Rattus norvegicus Rab effector Noc2 (Rph3al) [A0ABK0KZX0]

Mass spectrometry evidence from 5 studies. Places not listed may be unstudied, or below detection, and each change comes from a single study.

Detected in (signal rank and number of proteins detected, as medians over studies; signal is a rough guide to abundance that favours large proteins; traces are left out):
- INS-1E cells — no. 3500 of 10000 (1 study)
- INS-1 cells — no. 2500 of 5000 (1 study)
- neurointermediate lobe of pituitary — no. 4700 of 7400 (2 studies, 4100 to 5300)

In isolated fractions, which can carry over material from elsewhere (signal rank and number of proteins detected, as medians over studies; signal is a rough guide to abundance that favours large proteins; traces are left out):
- INS-1E cells, membranes — no. 1900 of 9300 (1 study)
- INS-1E cells, nucleus — no. 2200 of 9300 (1 study)

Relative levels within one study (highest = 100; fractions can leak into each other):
- fractions of INS-1E cells: nucleus 100, membranes 90, whole 43, cytoplasm 6

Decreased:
- thapsigargin 200 nM (16 h) vs untreated [rat INS-1E insulinoma cells]: 1.5-fold (n=2)
- thapsigargin 200 nM (24 h) vs untreated [rat INS-1E insulinoma cells]: 1.5-fold (n=2)

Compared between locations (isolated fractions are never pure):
- cytoplasm vs total lysate [Rattus norvegicus INS-1E cells]: 10-fold lower (n=3)
- membrane fraction vs total lysate [Rattus norvegicus INS-1E cells]: 1.7-fold higher (n=3)
- nucleus vs total lysate [Rattus norvegicus INS-1E cells]: 2.1-fold higher (n=3)